== Protein abundance in human HCC1937 breast cancer cells (1 to 225 of 4063) ==

HCC1937 is a human triple-negative breast cancer cell line, grown in RPMI medium with serum. This proteome comes from a small unenriched portion of digested cell lysate, set aside before phosphopeptide enrichment in a study of FGF receptor signalling. Which stimulation condition the portion came from is not stated.

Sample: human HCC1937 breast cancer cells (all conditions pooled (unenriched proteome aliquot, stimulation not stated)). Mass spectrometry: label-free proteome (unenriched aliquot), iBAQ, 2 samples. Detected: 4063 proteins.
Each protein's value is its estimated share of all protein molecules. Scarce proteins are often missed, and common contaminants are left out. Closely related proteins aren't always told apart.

* GAPDH (Glyceraldehyde-3-phosphate dehydrogenase) [P04406]: 1.9%
* PPIA (Peptidyl-prolyl cis-trans isomerase A) [P62937]: 1.6%
* KRT8 (Keratin, type II cytoskeletal 8) [P05787]: 1.3%
* ACTB (Actin, cytoplasmic 1) [P60709]: 1.2%
* TUBB4B (Tubulin beta-4B chain) [P68371]: 1.2%
* CRABP2 (Cellular retinoic acid-binding protein 2) [P29373]: 1.1%
* YWHAZ (14-3-3 protein zeta/delta) [P63104]: 1%
* MIF (Macrophage migration inhibitory factor) [P14174]: 1%
* TXN (Thioredoxin) [P10599]: 0.99%
* PFN1 (Profilin-1) [P07737]: 0.93%
* EEF1A1/EEF1A1P5 (Elongation factor 1-alpha 1) [P68104]: 0.92%
* ENO1 (Alpha-enolase) [P06733]: 0.91%
* ALDOA (Fructose-bisphosphate aldolase A) [P04075]: 0.87%
* HSP90AB1 (Heat shock protein HSP 90-beta) [P08238]: 0.79%
* CSTB (Cystatin-B) [P04080]: 0.78%
* TUBA1B (Tubulin alpha-1B chain) [P68363]: 0.76%
* PRDX1 (Peroxiredoxin-1) [Q06830]: 0.74%
* HSPA5 (Endoplasmic reticulum chaperone BiP) [P11021]: 0.69%
* HSPA8 (Heat shock cognate 71 kDa protein) [P11142]: 0.66%
* HSPD1 (60 kDa heat shock protein, mitochondrial) [P10809]: 0.64%
* PRDX6 (Peroxiredoxin-6) [P30041]: 0.6%
* HSPE1 (10 kDa heat shock protein, mitochondrial) [P61604]: 0.58%
* RAN (GTP-binding nuclear protein Ran) [P62826]: 0.56%
* PKM (Pyruvate kinase PKM) [P14618]: 0.55%
* LDHA (L-lactate dehydrogenase A chain) [P00338]: 0.55%
* PPIB (Peptidyl-prolyl cis-trans isomerase B) [P23284]: 0.54%
* TAGLN2 (Transgelin-2) [P37802]: 0.54%
* S100A6 (Protein S100-A6) [P06703]: 0.51%
* HSP90AA1 (Heat shock protein HSP 90-alpha) [P07900]: 0.5%
* NME2 (Nucleoside diphosphate kinase B) [P22392]: 0.49%
* HSPA1B/HSPA1A (Heat shock 70 kDa protein 1B) [P0DMV9]: 0.49%
* KRT18 (Keratin, type I cytoskeletal 18) [P05783]: 0.47%
* RPLP2 (Large ribosomal subunit protein P2) [P05387]: 0.47%
* HMGB1/HMGB1P1 (High mobility group protein B1) [P09429]: 0.46%
* LDHB (L-lactate dehydrogenase B chain) [P07195]: 0.45%
* RPL39P5/RPL39 (Putative ribosomal protein eL39-like 5) [Q59GN2]: 0.45%
* PRDX5 (Peroxiredoxin-5, mitochondrial) [P30044]: 0.44%
* DBI (Acyl-CoA-binding protein) [P07108]: 0.4%
* EEF1G (Elongation factor 1-gamma) [P26641]: 0.37%
* TKT (Transketolase) [P29401]: 0.36%
* NACA (Nascent polypeptide-associated complex subunit alpha) [Q13765]: 0.36%
* PGK1 (Phosphoglycerate kinase 1) [P00558]: 0.36%
* NPM1 (Nucleophosmin) [P06748]: 0.35%
* UBE2I (SUMO-conjugating enzyme UBC9) [P63279]: 0.35%
* EIF4A1 (Eukaryotic initiation factor 4A-I) [P60842]: 0.32%
* EIF5A/EIF5AL1 (Eukaryotic translation initiation factor 5A-1) [P63241]: 0.31%
* MDH2 (Malate dehydrogenase, mitochondrial) [P40926]: 0.3%
* CTSD (Cathepsin D) [P07339]: 0.3%
* WARS1 (Tryptophan--tRNA ligase, cytoplasmic) [P23381]: 0.3%
* HSP90B1 (Endoplasmin) [P14625]: 0.3%
* CYCS (Cytochrome c) [P99999]: 0.29%
* PDIA3 (Protein disulfide-isomerase A3) [P30101]: 0.29%
* RPL22 (Large ribosomal subunit protein eL22) [P35268]: 0.29%
* PSME1 (Proteasome activator complex subunit 1) [Q06323]: 0.28%
* TUBB (Tubulin beta chain) [P07437]: 0.28%
* YWHAB (14-3-3 protein beta/alpha) [P31946]: 0.28%
* TPM3 (Tropomyosin alpha-3 chain) [P06753]: 0.28%
* EEF2 (Elongation factor 2) [P13639]: 0.27%
* CFL1 (Cofilin-1) [P23528]: 0.27%
* GPI (Glucose-6-phosphate isomerase) [P06744]: 0.27%
* ATP5F1B (ATP synthase F(1) complex subunit beta, mitochondrial) [P06576]: 0.26%
* P4HB (Protein disulfide-isomerase) [P07237]: 0.26%
* VDAC1 (Non-selective voltage-gated ion channel VDAC1) [P21796]: 0.26%
* YWHAE (14-3-3 protein epsilon) [P62258]: 0.26%
* TPI1 (Triosephosphate isomerase) [P60174]: 0.25%
* FKBP1A (Peptidyl-prolyl cis-trans isomerase FKBP1A) [P62942]: 0.25%
* HSPA9 (Stress-70 protein, mitochondrial) [P38646]: 0.25%
* UBB (Ubiquitin-60S ribosomal protein L40) [B4DV12]: 0.25%
* ACTN4 (Alpha-actinin-4) [O43707]: 0.24%
* RPS25 (Small ribosomal subunit protein eS25) [P62851]: 0.24%
* EEF1D (Elongation factor 1-delta) [P29692]: 0.24%
* LGALS3 (Galectin-3) [P17931]: 0.24%
* PEBP1 (Phosphatidylethanolamine-binding protein 1) [P30086]: 0.24%
* MYL6 (Myosin light polypeptide 6) [P60660]: 0.24%
* RPS24 (Small ribosomal subunit protein eS24) [P62847]: 0.23%
* ATP5MG (ATP synthase F(0) complex subunit g, mitochondrial) [O75964]: 0.23%
* KRT7 (Keratin, type II cytoskeletal 7) [P08729]: 0.23%
* LCN2 (Neutrophil gelatinase-associated lipocalin) [P80188]: 0.23%
* NQO1 (NAD(P)H dehydrogenase [quinone] 1) [P15559]: 0.23%
* PGAM1 (Phosphoglycerate mutase 1) [P18669]: 0.23%
* SOD2 (Superoxide dismutase [Mn], mitochondrial) [P04179]: 0.22%
* AKR1B1 (Aldo-keto reductase family 1 member B1) [P15121]: 0.22%
* RPS18 (Small ribosomal subunit protein uS13) [P62269]: 0.22%
* RPL31 (Large ribosomal subunit protein eL31) [P62899]: 0.22%
* CALR (Calreticulin) [P27797]: 0.21%
* RPS8 (Small ribosomal subunit protein eS8) [P62241]: 0.21%
* SET (Protein SET) [Q01105]: 0.21%
* RPS10 (Small ribosomal subunit protein eS10) [P46783]: 0.21%
* SLC25A5 (ADP/ATP translocase 2) [P05141]: 0.21%
* ARF1/ARF3 (ADP-ribosylation factor 1) [P84077]: 0.21%
* KRT19 (Keratin, type I cytoskeletal 19) [P08727]: 0.21%
* SERPINH1 (Serpin H1) [P50454]: 0.21%
* EZR (Ezrin) [P15311]: 0.2%
* PTGES3 (Prostaglandin E synthase 3) [Q15185]: 0.2%
* TPT1 (Translationally-controlled tumor protein) [P13693]: 0.2%
* RPS14 (Small ribosomal subunit protein uS11) [P62263]: 0.2%
* SNRPE (Small nuclear ribonucleoprotein E) [P62304]: 0.2%
* CALM2 (Calmodulin) [E7EMB3]: 0.19%
* ST13/ST13P5/ST13P4 (Hsc70-interacting protein) [P50502]: 0.19%
* RPL21 (Large ribosomal subunit protein eL21) [P46778]: 0.19%
* SUMO2 (Small ubiquitin-related modifier 2) [P61956]: 0.18%
* IDH2 (Isocitrate dehydrogenase [NADP], mitochondrial) [P48735]: 0.18%
* PSMA5 (Proteasome subunit alpha type-5) [P28066]: 0.18%
* LMNA (Prelamin-A/C) [P02545]: 0.18%
* MYH9 (Myosin-9) [P35579]: 0.17%
* CLIC1 (Chloride intracellular channel protein 1) [O00299]: 0.17%
* FKBP4 (Peptidyl-prolyl cis-trans isomerase FKBP4) [Q02790]: 0.17%
* SLC3A2 (Amino acid transporter heavy chain SLC3A2) [P08195]: 0.17%
* RPS17 (Small ribosomal subunit protein eS17) [P08708]: 0.17%
* FKBP3 (Peptidyl-prolyl cis-trans isomerase FKBP3) [Q00688]: 0.17%
* RPSA (Small ribosomal subunit protein uS2) [P08865]: 0.17%
* OAT (Ornithine aminotransferase, mitochondrial) [P04181]: 0.17%
* HSPB1 (Heat shock protein beta-1) [P04792]: 0.16%
* RPL7A (Large ribosomal subunit protein eL8) [P62424]: 0.16%
* PTBP1 (Polypyrimidine tract-binding protein 1) [P26599]: 0.16%
* RPS21 (Small ribosomal subunit protein eS21) [P63220]: 0.16%
* RPS13 (Small ribosomal subunit protein uS15) [P62277]: 0.16%
* ABRACL (Costars family protein ABRACL) [Q9P1F3]: 0.16%
* NDRG1 (Protein NDRG1) [Q92597]: 0.16%
* AKR1C1 (Aldo-keto reductase family 1 member C1) [Q04828]: 0.16%
* RPS7 (Small ribosomal subunit protein eS7) [P62081]: 0.16%
* RPL27 (Large ribosomal subunit protein eL27) [P61353]: 0.16%
* GDI2 (Rab GDP dissociation inhibitor beta) [P50395]: 0.16%
* RPL4 (Large ribosomal subunit protein uL4) [P36578]: 0.16%
* SNRPD1 (Small nuclear ribonucleoprotein Sm D1) [P62314]: 0.16%
* AHCY (Adenosylhomocysteinase) [P23526]: 0.15%
* MYL12A/MYL12B (Myosin regulatory light chain 12A) [P19105]: 0.15%
* RPS15A (Small ribosomal subunit protein uS8) [P62244]: 0.15%
* PRKCSH (Glucosidase 2 subunit beta) [P14314]: 0.15%
* RPL35 (Large ribosomal subunit protein uL29) [P42766]: 0.15%
* HNRNPA2B1 (Heterogeneous nuclear ribonucleoproteins A2/B1) [P22626]: 0.15%
* S100A11 (Protein S100-A11) [P31949]: 0.15%
* RPL24 (Large ribosomal subunit protein eL24) [P83731]: 0.15%
* HPRT1 (Hypoxanthine-guanine phosphoribosyltransferase) [P00492]: 0.14%
* GLO1 (Lactoylglutathione lyase) [Q04760]: 0.14%
* STIP1 (Stress-induced-phosphoprotein 1) [P31948]: 0.14%
* EPHX1 (Epoxide hydrolase 1) [P07099]: 0.14%
* GSN (Gelsolin) [P06396]: 0.14%
* CANX (Calnexin) [P27824]: 0.14%
* RPL23A (Large ribosomal subunit protein uL23) [P62750]: 0.14%
* PDIA6 (Protein disulfide-isomerase A6) [Q15084]: 0.14%
* RPL17 (Large ribosomal subunit protein uL22) [P18621]: 0.14%
* DDT/DDTL (D-dopachrome decarboxylase) [P30046]: 0.14%
* BOLA2 (BolA-like protein 2) [Q9H3K6]: 0.13%
* RPS23 (Small ribosomal subunit protein uS12) [P62266]: 0.13%
* MDH1 (Malate dehydrogenase, cytoplasmic) [P40925]: 0.13%
* SNCG (Gamma-synuclein) [O76070]: 0.13%
* NPEPPS (Puromycin-sensitive aminopeptidase) [P55786]: 0.13%
* NHERF1 (Na(+)/H(+) exchange regulatory cofactor NHE-RF1) [O14745]: 0.13%
* PARK7 (Parkinson disease protein 7) [Q99497]: 0.13%
* CCT6A (T-complex protein 1 subunit zeta) [P40227]: 0.13%
* PSMA4 (Proteasome subunit alpha type-4) [P25789]: 0.13%
* PSMB3 (Proteasome subunit beta type-3) [P49720]: 0.13%
* ATP5F1A (ATP synthase F(1) complex subunit alpha, mitochondrial) [P25705]: 0.12%
* SFN (14-3-3 protein sigma) [P31947]: 0.12%
* RPS16 (Small ribosomal subunit protein uS9) [P62249]: 0.12%
* BANF1 (Barrier-to-autointegration factor) [O75531]: 0.12%
* SLC25A3 (Solute carrier family 25 member 3) [Q00325]: 0.12%
* RPS9 (Small ribosomal subunit protein uS4) [P46781]: 0.12%
* UBA1 (Ubiquitin-like modifier-activating enzyme 1) [P22314]: 0.12%
* PSMB1 (Proteasome subunit beta type-1) [P20618]: 0.12%
* LGALS1 (Galectin-1) [P09382]: 0.12%
* TUFM (Elongation factor Tu, mitochondrial) [P49411]: 0.12%
* GANAB (Neutral alpha-glucosidase AB) [Q14697]: 0.12%
* CCT8 (T-complex protein 1 subunit theta) [P50990]: 0.12%
* SNRPD3 (Small nuclear ribonucleoprotein Sm D3) [P62318]: 0.12%
* TMBIM6 (Bax inhibitor 1) [F8VR05]: 0.12%
* RAB7A (Ras-related protein Rab-7a) [P51149]: 0.12%
* RPS28 (Small ribosomal subunit protein eS28) [P62857]: 0.12%
* RPL10A (Large ribosomal subunit protein uL1) [P62906]: 0.12%
* IDH1 (Isocitrate dehydrogenase [NADP] cytoplasmic) [O75874]: 0.12%
* GOT2 (Aspartate aminotransferase, mitochondrial) [P00505]: 0.12%
* TFRC (Transferrin receptor protein 1) [P02786]: 0.12%
* CCT2 (T-complex protein 1 subunit beta) [P78371]: 0.12%
* ATP1A1 (Sodium/potassium-transporting ATPase subunit alpha-1) [P05023]: 0.12%
* CACYBP (Calcyclin-binding protein) [Q9HB71]: 0.12%
* NAP1L1 (Nucleosome assembly protein 1-like 1) [P55209]: 0.12%
* VDAC2 (Non-selective voltage-gated ion channel VDAC2) [P45880]: 0.11%
* RACK1 (Small ribosomal subunit protein RACK1) [P63244]: 0.11%
* RPL27A (Large ribosomal subunit protein uL15) [P46776]: 0.11%
* ADIRF (Adipogenesis regulatory factor) [Q15847]: 0.11%
* RPL9 (Large ribosomal subunit protein uL6) [P32969]: 0.11%
* VCP (Transitional endoplasmic reticulum ATPase) [P55072]: 0.11%
* PAFAH1B2 (Platelet-activating factor acetylhydrolase IB subunit alpha2) [P68402]: 0.11%
* CCT4 (T-complex protein 1 subunit delta) [P50991]: 0.11%
* PRDX3 (Thioredoxin-dependent peroxide reductase, mitochondrial) [P30048]: 0.11%
* PPA1 (Inorganic pyrophosphatase) [Q15181]: 0.11%
* PCNA (Proliferating cell nuclear antigen) [P12004]: 0.11%
* DDX39B (Spliceosome RNA helicase DDX39B) [Q13838]: 0.11%
* PNP (Purine nucleoside phosphorylase) [P00491]: 0.11%
* PSMA6 (Proteasome subunit alpha type-6) [P60900]: 0.11%
* ERP29 (Endoplasmic reticulum resident protein 29) [P30040]: 0.11%
* PSMA7 (Proteasome subunit alpha type-7) [O14818]: 0.11%
* ATP5ME (ATP synthase F(0) complex subunit e, mitochondrial) [P56385]: 0.11%
* CCT5 (T-complex protein 1 subunit epsilon) [P48643]: 0.11%
* TPD52 (Tumor protein D52) [P55327]: 0.11%
* ANP32A (Acidic leucine-rich nuclear phosphoprotein 32 family member A) [P39687]: 0.11%
* ETFA (Electron transfer flavoprotein subunit alpha, mitochondrial) [P13804]: 0.11%
* UBE2V2 (Ubiquitin-conjugating enzyme E2 variant 2) [Q15819]: 0.11%
* FLNB (Filamin-B) [O75369]: 0.11%
* PA2G4 (Proliferation-associated protein 2G4) [Q9UQ80]: 0.11%
* RPS4X/RPS4Y2 (Small ribosomal subunit protein eS4, X isoform) [P62701]: 0.11%
* PHGDH (D-3-phosphoglycerate dehydrogenase) [O43175]: 0.1%
* RAB1B (Ras-related protein Rab-1B) [Q9H0U4]: 0.1%
* TXNDC17 (Thioredoxin domain-containing protein 17) [Q9BRA2]: 0.1%
* HNRNPK (Heterogeneous nuclear ribonucleoprotein K) [P61978]: 0.1%
* RPS12 (Small ribosomal subunit protein eS12) [P25398]: 0.1%
* RBBP7 (Histone-binding protein RBBP7) [Q16576]: 0.1%
* HNRNPF (Heterogeneous nuclear ribonucleoprotein F) [P52597]: 0.1%
* UQCRC2 (Cytochrome b-c1 complex subunit 2, mitochondrial) [P22695]: 0.1%
* PABPC1/PABPC3 (Polyadenylate-binding protein 1) [P11940]: 0.1%
* CAPZA1 (F-actin-capping protein subunit alpha-1) [P52907]: 0.1%
* CS (Citrate synthase, mitochondrial) [O75390]: 0.1%
* HNRNPA1/HNRNPA1L2 (Heterogeneous nuclear ribonucleoprotein A1) [P09651]: 0.1%
* RAB2A (Ras-related protein Rab-2A) [P61019]: 0.1%
* NCL (Nucleolin) [P19338]: 0.1%
* ATP1B3 (Sodium/potassium-transporting ATPase subunit beta-3) [P54709]: 0.1%
* SUB1 (Activated RNA polymerase II transcriptional coactivator p15) [P53999]: 0.1%
* OTUB1 (Ubiquitin thioesterase OTUB1) [Q96FW1]: 0.1%
* HNRNPA0 (Heterogeneous nuclear ribonucleoprotein A0) [Q13151]: 0.1%
* TMED10 (Transmembrane emp24 domain-containing protein 10) [P49755]: 0.1%
* PHB1 (Prohibitin 1) [P35232]: 0.1%
* CCT3 (T-complex protein 1 subunit gamma) [P49368]: 0.099%
* GSTM3 (Glutathione S-transferase Mu 3) [P21266]: 0.099%
* PSME2 (Proteasome activator complex subunit 2) [Q9UL46]: 0.098%

Besides glycolytic enzymes, chaperones and cytoskeletal proteins, the retinoic acid carrier CRABP2 and the protease inhibitor cystatin B (CSTB) rank high. The epithelial keratins KRT8 and KRT18 are also prominent.